## pam16, Mitochondrial import inner membrane translocase subunit tim16 in Danio rerio

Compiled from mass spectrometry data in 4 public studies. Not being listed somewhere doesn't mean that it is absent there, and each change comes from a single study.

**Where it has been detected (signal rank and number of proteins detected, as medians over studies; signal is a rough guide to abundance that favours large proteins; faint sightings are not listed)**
ventricle  #1400 of 5000 (1 study)
atrium  #1900 of 5300 (1 study)
embryo  #1900 of 3800 (1 study)
larval trunk  #2500 of 5700 (1 study)
sperm  #2500 of 4700 (1 study)